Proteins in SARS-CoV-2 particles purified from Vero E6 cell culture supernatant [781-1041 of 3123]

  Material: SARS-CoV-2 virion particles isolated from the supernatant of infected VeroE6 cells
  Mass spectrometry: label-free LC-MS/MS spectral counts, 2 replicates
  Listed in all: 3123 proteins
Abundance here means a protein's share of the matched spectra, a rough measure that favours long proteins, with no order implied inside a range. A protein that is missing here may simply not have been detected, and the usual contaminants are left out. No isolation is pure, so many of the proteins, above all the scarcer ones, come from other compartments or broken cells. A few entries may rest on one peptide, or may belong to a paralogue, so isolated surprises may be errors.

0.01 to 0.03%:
  CZT87565.1, MHC class 1 protein
  XP_007958300.1, PREDICTED neurobeachin isoform X1
  XP_007958862.1, PREDICTED 60S ribosomal protein L30
  XP_007959168.1, PREDICTED cullin-4A isoform X1
  XP_007959366.1, PREDICTED tRNA (cytosine(34)-C(5))-methyltransferase isoform X1
  XP_007960013.1, PREDICTED exportin-7 isoform X1
  XP_007960168.1, PREDICTED dihydropyrimidinase-related protein 2 isoform X1
  XP_007960188.1, PREDICTED clusterin isoform X1
  XP_007960207.1, PREDICTED elongator complex protein 3 isoform X1
  XP_007960497.1, PREDICTED small nuclear ribonucleoprotein-associated proteins B and B' isoform X1
  XP_007961105.1, PREDICTED voltage-dependent anion-selective channel protein 2 isoform X1
  XP_007961147.1, PREDICTED AP-3 complex subunit mu-1 isoform X1
  XP_007961380.1, PREDICTED core histone macro-H2A.2
  XP_007961467.1, PREDICTED heterogeneous nuclear ribonucleoprotein H3 isoform X1
  XP_007961657.1, PREDICTED copine-1 isoform X2
  XP_007961729.1, PREDICTED TATA-binding protein-associated factor 172 isoform X1
  XP_007962497.1, PREDICTED ATP synthase subunit O, mitochondrial
  XP_007962513.1, PREDICTED mitotic checkpoint protein BUB3
  XP_007962526.1, PREDICTED ornithine aminotransferase, mitochondrial
  XP_007962635.1, PREDICTED glutaredoxin-3
  XP_007962713.1, PREDICTED delta-1-pyrroline-5-carboxylate synthase
  XP_007962839.1, PREDICTED translin isoform X1
  XP_007963045.1, PREDICTED DNA replication licensing factor MCM6
  XP_007963230.1, PREDICTED D-dopachrome decarboxylase
  XP_007963986.1, PREDICTED basic leucine zipper and W2 domain-containing protein 1 isoform X1
  XP_007964248.1, PREDICTED 1-phosphatidylinositol 3-phosphate 5-kinase isoform X8
  XP_007965158.1, PREDICTED protein phosphatase 1 regulatory subunit 7 isoform X1
  XP_007965178.1, PREDICTED serine\threonine-protein kinase 25 isoform X1
  XP_007965372.1, PREDICTED peptidyl-prolyl cis-trans isomerase FKBP4
  XP_007965490.1, PREDICTED LOW QUALITY PROTEIN chloride intracellular channel protein 6
  XP_007965729.1, PREDICTED alpha-2-macroglobulin isoform X1
  XP_007965737.1, PREDICTED pregnancy zone protein isoform X1
  XP_007966455.1, PREDICTED tenascin isoform X1
  XP_007966709.1, PREDICTED choline transporter-like protein 1 isoform X1
  XP_007967056.1, PREDICTED stomatin-like protein 2, mitochondrial
  XP_007967215.1, PREDICTED dnaJ homolog subfamily A member 1
  XP_007967223.1, PREDICTED probable ATP-dependent RNA helicase DDX58
  XP_007967386.1, PREDICTED PC4 and SFRS1-interacting protein isoform X1
  XP_007967501.1, PREDICTED ran-binding protein 6 isoform X1
  XP_007967856.1, PREDICTED periodic tryptophan protein 2 homolog isoform X1
  XP_007968200.1, PREDICTED U4\U6.U5 tri-snRNP-associated protein 2 isoform X1
  XP_007968217.1, PREDICTED S-adenosylmethionine synthase isoform type-2
  XP_007968649.1, PREDICTED UTP--glucose-1-phosphate uridylyltransferase isoform X1
  XP_007968813.1, PREDICTED reticulon-4 isoform X4
  XP_007968832.1, PREDICTED proteasome activator complex subunit 4 isoform X1
  XP_007969316.1, PREDICTED protein phosphatase 1G
  XP_007969354.1, PREDICTED sodium-dependent multivitamin transporter
  XP_007969440.1, PREDICTED trifunctional enzyme subunit alpha, mitochondrial
  XP_007969445.1, PREDICTED ras-related protein Rab-10
  XP_007969511.1, PREDICTED pre-mRNA branch site protein p14
  XP_007969543.1, PREDICTED apolipoprotein B-100
  XP_007969810.1, PREDICTED RNA-binding protein 39
  XP_007970029.1, PREDICTED transformer-2 protein homolog beta isoform X1
  XP_007970122.1, PREDICTED AP-2 complex subunit mu isoform X2
  XP_007970301.1, PREDICTED 60S ribosomal protein L22-like 1 isoform X1
  XP_007970714.1, PREDICTED serine\threonine-protein phosphatase 2A 56 kDa regulatory subunit delta isoform
  XP_007970982.1, PREDICTED transcription factor ETV7 isoform X1
  XP_007970998.1, PREDICTED mitogen-activated protein kinase 14 isoform X1
  XP_007971109.1, PREDICTED inositol 1,4,5-trisphosphate receptor type 3
  XP_007971204.1, PREDICTED lysosomal thioesterase PPT2 isoform X1
  XP_007971209.1, PREDICTED 1-acyl-sn-glycerol-3-phosphate acyltransferase alpha isoform X1
  XP_007971336.1, PREDICTED beta-actin-like protein 2
  XP_007971601.1, PREDICTED histone H2B type 1-F\J\L
  XP_007971689.1, PREDICTED histone H1.1
  XP_007971781.1, PREDICTED protein DEK
  XP_007971866.1, PREDICTED LOW QUALITY PROTEIN importin-11
  XP_007971941.1, PREDICTED thioredoxin domain-containing protein 5
  XP_007972037.1, PREDICTED serpin B6 isoform X2
  XP_007973102.1, PREDICTED mitogen-activated protein kinase 1
  XP_007973305.1, PREDICTED macrophage migration inhibitory factor
  XP_007973785.1, PREDICTED target of Myb protein 1 isoform X1
  XP_007974103.1, PREDICTED aconitate hydratase, mitochondrial isoform X1
  XP_007974269.1, PREDICTED fibulin-1 isoform X1
  XP_007974684.1, PREDICTED nicastrin isoform X1
  XP_007974930.1, PREDICTED NAD(P)H-hydrate epimerase
  XP_007975209.1, PREDICTED 40S ribosomal protein S27
  XP_007975525.1, PREDICTED vesicle-trafficking protein SEC22b
  XP_007975614.1, PREDICTED transcription termination factor 2
  XP_007975778.1, PREDICTED ATP synthase F(0) complex subunit B1, mitochondrial isoform X1
  XP_007975894.1, PREDICTED proteasome subunit alpha type-5 isoform X1
  XP_007976429.1, PREDICTED adenylate kinase isoenzyme 5 isoform X1
  XP_007976469.1, PREDICTED quinone oxidoreductase isoform X1
  XP_007977142.1, PREDICTED alcohol dehydrogenase
  XP_007977165.1, PREDICTED uroporphyrinogen decarboxylase isoform X1
  XP_007977320.1, PREDICTED solute carrier family 2, facilitated glucose transporter member 1
  XP_007977720.1, PREDICTED barrier-to-autointegration factor
  XP_007977777.1, PREDICTED histone deacetylase 1 isoform X1
  XP_007977957.1, PREDICTED regulator of chromosome condensation isoform X1
  XP_007977961.1, PREDICTED phosphatase and actin regulator 4 isoform X1
  XP_007978012.1, PREDICTED wiskott-Aldrich syndrome protein family member 2
  XP_007978340.1, PREDICTED endothelin-converting enzyme 1 isoform X1
  XP_007978768.1, PREDICTED spermidine synthase
  XP_007978776.1, PREDICTED TAR DNA-binding protein 43
  XP_007978892.1, PREDICTED vesicle-associated membrane protein 3 isoform X1
  XP_007978965.1, PREDICTED cytosolic acyl coenzyme A thioester hydrolase isoform X1
  XP_007979360.1, PREDICTED microtubule-actin cross-linking factor 1
  XP_007979362.1, PREDICTED splicing factor 3A subunit 3
  XP_007979647.1, PREDICTED synaptobrevin homolog YKT6 isoform X1
  XP_007979701.1, PREDICTED E3 ubiquitin-protein ligase HECW1 isoform X1
  XP_007979893.1, PREDICTED aquaporin-1 isoform X1
  XP_007980165.1, PREDICTED basic leucine zipper and W2 domain-containing protein 2 isoform X1
  XP_007980707.1, PREDICTED nicotinamide phosphoribosyltransferase
  XP_007981007.1, PREDICTED ADP-ribosylation factor 5
  XP_007981128.1, PREDICTED coatomer subunit gamma-2 isoform X1
  XP_007981279.1, PREDICTED zinc finger CCCH-type antiviral protein 1-like
  XP_007981418.1, PREDICTED claudin-9
  XP_007982375.1, PREDICTED inosine-5'-monophosphate dehydrogenase 2 isoform X1
  XP_007983266.1, PREDICTED LOW QUALITY PROTEIN ADP-ribosylation factor-like protein 8B
  XP_007983412.1, PREDICTED protein SEC13 homolog isoform X3
  XP_007983633.1, PREDICTED dolichyl-diphosphooligosaccharide--protein glycosyltransferase subunit 1
  XP_007983737.1, PREDICTED integrin beta-5
  XP_007984674.1, PREDICTED proteasome subunit alpha type-6
  XP_007984815.1, PREDICTED ADP-ribosylation factor 6
  XP_007984994.1, PREDICTED LOW QUALITY PROTEIN protein TALPID3
  XP_007985222.1, PREDICTED MAGUK p55 subfamily member 5 isoform X1
  XP_007985429.1, PREDICTED prostaglandin reductase 2 isoform X1
  XP_007985597.1, PREDICTED activator of 90 kDa heat shock protein ATPase homolog 1
  XP_007985970.1, PREDICTED serine\threonine-protein kinase VRK1 isoform X1
  XP_007986183.1, PREDICTED adenylosuccinate synthetase isozyme 1 isoform X1
  XP_007986485.1, PREDICTED protein enabled homolog isoform X3
  XP_007987436.1, PREDICTED laminin subunit gamma-1
  XP_007987884.1, PREDICTED 4-trimethylaminobutyraldehyde dehydrogenase
  XP_007987937.1, PREDICTED nuclear pore complex protein Nup133
  XP_007988001.1, PREDICTED cancer-related nucleoside-triphosphatase isoform X1
  XP_007988009.1, PREDICTED ubiquitin-like protein fubi and ribosomal protein S30
  XP_007988043.1, PREDICTED tubulin-specific chaperone E isoform X1
  XP_007988074.1, PREDICTED HEAT repeat-containing protein 1
  XP_007988084.1, PREDICTED ryanodine receptor 2 isoform X1
  XP_007988126.1, PREDICTED fumarate hydratase, mitochondrial
  XP_007988342.1, PREDICTED helicase SRCAP isoform X1
  XP_007988366.1, PREDICTED antithrombin-III
  XP_007988636.1, PREDICTED protein unc-45 homolog A isoform X1
  XP_007988860.1, PREDICTED RNA-binding protein FUS isoform X1
  XP_007989484.1, PREDICTED peroxiredoxin-4 isoform X1
  XP_007990075.1, PREDICTED ADP-ribosylation factor-like protein 2 isoform X2
  XP_007990345.1, PREDICTED dnaJ homolog subfamily A member 2
  XP_007990463.1, PREDICTED centromere protein I isoform X1
  XP_007990697.1, PREDICTED ribose-phosphate pyrophosphokinase 1
  XP_007990865.1, PREDICTED apoptosis-inducing factor 1, mitochondrial isoform X1
  XP_007990910.1, PREDICTED ras-related protein Rap-2c
  XP_007991724.1, PREDICTED CCR4-NOT transcription complex subunit 1 isoform X1
  XP_007991781.1, PREDICTED NEDD8-activating enzyme E1 regulatory subunit isoform X1
  XP_007992008.1, PREDICTED vacuolar protein sorting-associated protein 4A
  XP_007992428.1, PREDICTED ubiquitin carboxyl-terminal hydrolase 10 isoform X1
  XP_007992795.1, PREDICTED guanidinoacetate N-methyltransferase isoform X2
  XP_007993431.1, PREDICTED choline transporter-like protein 2 isoform X1
  XP_007993445.1, PREDICTED heterogeneous nuclear ribonucleoprotein U-like protein 2 isoform X1
  XP_007993452.1, PREDICTED histone-arginine methyltransferase CARM1, partial
  XP_007993642.1, PREDICTED phenylalanine--tRNA ligase alpha subunit
  XP_007993822.1, PREDICTED ras-related protein Rab-8A
  XP_007993828.1, PREDICTED AP-1 complex subunit mu-1 isoform X1
  XP_007994027.1, PREDICTED regulator of nonsense transcripts 1 isoform X1
  XP_007994994.1, PREDICTED rRNA 2'-O-methyltransferase fibrillarin
  XP_007995357.1, PREDICTED syntaxin-3 isoform X1
  XP_007995453.1, PREDICTED oxysterol-binding protein 1
  XP_007996678.1, PREDICTED signal-induced proliferation-associated 1-like protein 3
  XP_007996698.1, PREDICTED neutral amino acid transporter B(0)
  XP_007996717.1, PREDICTED protein arginine N-methyltransferase 1, partial
  XP_007997103.1, PREDICTED general vesicular transport factor p115 isoform X1
  XP_007997609.1, PREDICTED ubiquitin-conjugating enzyme E2 D3 isoform X1
  XP_007997650.1, PREDICTED aminoacyl tRNA synthase complex-interacting multifunctional protein 1 isoform X1
  XP_007998124.1, PREDICTED cytoskeleton-associated protein 5 isoform X2
  XP_007998720.1, PREDICTED alcohol dehydrogenase class-3
  XP_007998899.1, PREDICTED syntenin-1 isoform X1
  XP_007998911.1, PREDICTED chromodomain-helicase-DNA-binding protein 7 isoform X1
  XP_007999459.1, PREDICTED V-type proton ATPase subunit C 1
  XP_007999743.1, PREDICTED protein EFR3 homolog A isoform X1
  XP_007999845.1, PREDICTED basic salivary proline-rich protein 4-like
  XP_007999987.1, PREDICTED GDP-L-fucose synthase
  XP_008000321.1, PREDICTED LOW QUALITY PROTEIN aldo-keto reductase family 1 member C1 homolog
  XP_008000563.1, PREDICTED ras suppressor protein 1 isoform X1
  XP_008001143.1, PREDICTED anoctamin-6 isoform X1
  XP_008001637.1, PREDICTED poly(rC)-binding protein 2 isoform X11
  XP_008001705.1, PREDICTED coatomer subunit zeta-1
  XP_008001772.1, PREDICTED ras-related protein Rab-5B
  XP_008001797.1, PREDICTED LOW QUALITY PROTEIN myosin light polypeptide 6
  XP_008002088.1, PREDICTED exportin-T isoform X1
  XP_008002211.1, PREDICTED tetraspanin-8 isoform X1
  XP_008002496.1, PREDICTED small nuclear ribonucleoprotein F
  XP_008002872.1, PREDICTED sarcoplasmic\endoplasmic reticulum calcium ATPase 2 isoform X1
  XP_008002949.1, PREDICTED endoplasmic reticulum resident protein 29 isoform X1
  XP_008002974.1, PREDICTED tyrosine-protein phosphatase non-receptor type 11 isoform X1
  XP_008004055.1, PREDICTED probable helicase senataxin isoform X1
  XP_008004277.1, PREDICTED proteasome subunit alpha type-1 isoform X1
  XP_008004284.1, PREDICTED prostaglandin E synthase 2
  XP_008004316.1, PREDICTED adenylate kinase isoenzyme 1 isoform X1
  XP_008004361.1, PREDICTED ras-related protein R-Ras2
  XP_008004489.1, PREDICTED proteasome subunit beta type-7 isoform X1
  XP_008004595.1, PREDICTED unconventional myosin-VI isoform X1
  XP_008004665.1, PREDICTED NADP-dependent malic enzyme isoform X1
  XP_008004943.1, PREDICTED eukaryotic translation initiation factor 4 gamma 2
  XP_008005236.1, PREDICTED band 4.1-like protein 2 isoform X1
  XP_008005257.1, PREDICTED band 4.1-like protein 2 isoform X15
  XP_008005816.1, PREDICTED 60S ribosomal protein L27a
  XP_008006402.1, PREDICTED mitogen-activated protein kinase kinase kinase kinase 4 isoform X1
  XP_008006642.1, PREDICTED integrin-linked protein kinase isoform X1
  XP_008006838.1, PREDICTED neprilysin
  XP_008006851.1, PREDICTED probable ATP-dependent RNA helicase DHX36 isoform X1
  XP_008006932.1, PREDICTED LOW QUALITY PROTEIN profilin-2
  XP_008007057.1, PREDICTED sodium\potassium-transporting ATPase subunit beta-3 isoform X1
  XP_008007087.1, PREDICTED RING-box protein 2 isoform X1
  XP_008007245.1, PREDICTED centrosomal protein of 63 kDa isoform X1
  XP_008007307.1, PREDICTED dnaJ homolog subfamily C member 13 isoform X1
  XP_008007372.1, PREDICTED cofilin-1, partial
  XP_008007738.1, PREDICTED dynamin-like 120 kDa protein, mitochondrial isoform X1
  XP_008007925.1, PREDICTED cytoplasmic dynein 1 light intermediate chain 1
  XP_008007995.1, PREDICTED adapter molecule crk isoform X1
  XP_008008664.1, PREDICTED nuclear receptor corepressor 1 isoform X1
  XP_008008994.1, PREDICTED fructose-bisphosphate aldolase C isoform X1
  XP_008009189.1, PREDICTED unconventional myosin-Id
  XP_008009345.1, PREDICTED acetyl-CoA carboxylase 1 isoform X1
  XP_008009564.1, PREDICTED E3 ubiquitin\ISG15 ligase TRIM25
  XP_008009759.1, PREDICTED transmembrane channel-like protein 8 isoform X1
  XP_008009814.1, PREDICTED serine\arginine-rich splicing factor 2
  XP_008009827.1, PREDICTED ubiquitin-conjugating enzyme E2 O isoform X1
  XP_008009961.1, PREDICTED growth factor receptor-bound protein 2
  XP_008010198.1, PREDICTED importin subunit alpha-1
  XP_008010764.1, PREDICTED peptidyl-prolyl cis-trans isomerase A-like isoform X2
  XP_008011073.1, PREDICTED 60S ribosomal protein L19
  XP_008011381.1, PREDICTED E3 ubiquitin-protein ligase RNF213 isoform X1
  XP_008011441.1, PREDICTED nuclear protein localization protein 4 homolog isoform X2
  XP_008011479.1, PREDICTED ethanolamine-phosphate cytidylyltransferase isoform X1
  XP_008011832.1, PREDICTED zinc finger protein 451 isoform X6
  XP_008011845.1, PREDICTED dystonin isoform X7
  XP_008011945.1, PREDICTED small nuclear ribonucleoprotein E
  XP_008012186.1, PREDICTED thioredoxin-like protein 1 isoform X1
  XP_008012503.1, PREDICTED ubiquitin-conjugating enzyme E2 variant 1 isoform X1
  XP_008012512.1, PREDICTED histidine triad nucleotide-binding protein 1
  XP_008012743.1, PREDICTED heterogeneous nuclear ribonucleoprotein A0
  XP_008013150.1, PREDICTED HMG domain-containing protein 3 isoform X1
  XP_008013195.1, PREDICTED 40S ribosomal protein S14 isoform X1
  XP_008013196.1, PREDICTED 40S ribosomal protein S14 isoform X2
  XP_008013263.1, PREDICTED glutamate receptor 1 isoform X1
  XP_008013284.1, PREDICTED la-related protein 1 isoform X1
  XP_008013346.1, PREDICTED clathrin interactor 1 isoform X1
  XP_008013628.1, PREDICTED drebrin isoform X1
  XP_008013826.1, PREDICTED elongation factor Tu GTP-binding domain-containing protein 1 isoform X1
  XP_008014272.1, PREDICTED 60S acidic ribosomal protein P1
  XP_008014316.1, PREDICTED E3 SUMO-protein ligase PIAS1
  XP_008014442.1, PREDICTED 14-3-3 protein beta\alpha
  XP_008014507.1, PREDICTED sorting nexin-1 isoform X3
  XP_008014569.1, PREDICTED vacuolar protein sorting-associated protein 13C isoform X1
  XP_008014834.1, PREDICTED COP9 signalosome complex subunit 2 isoform X1
  XP_008015086.1, PREDICTED synaptosomal-associated protein 23
  XP_008015269.1, PREDICTED signal recognition particle 14 kDa protein
  XP_008015274.1, PREDICTED thrombospondin-1
  XP_008015428.1, PREDICTED gamma-tubulin complex component 2 isoform X1
  XP_008015984.1, PREDICTED condensin complex subunit 3
  XP_008015997.1, PREDICTED cytosol aminopeptidase
  XP_008016257.1, PREDICTED alpha-adducin isoform X1
  XP_008016541.1, PREDICTED tyrosine-protein kinase BAZ1B isoform X1
  XP_008016900.1, PREDICTED mismatch repair endonuclease PMS2 isoform X1
  XP_008017112.1, PREDICTED HEAT repeat-containing protein 2 isoform X1
  XP_008017148.1, PREDICTED uncharacterized protein LOC103246949
  XP_008017267.1, PREDICTED glycogen phosphorylase, brain form isoform X2
  XP_008017919.1, PREDICTED trypsin-2-like isoform X1
  XP_008018531.1, PREDICTED disks large homolog 2 isoform X1
  XP_008018672.1, PREDICTED superoxide dismutase
  XP_008019170.1, PREDICTED apolipoprotein A-I
  XP_008019268.1, PREDICTED coatomer subunit delta isoform X1
  XP_008019332.1, PREDICTED hypoxia up-regulated protein 1 isoform X1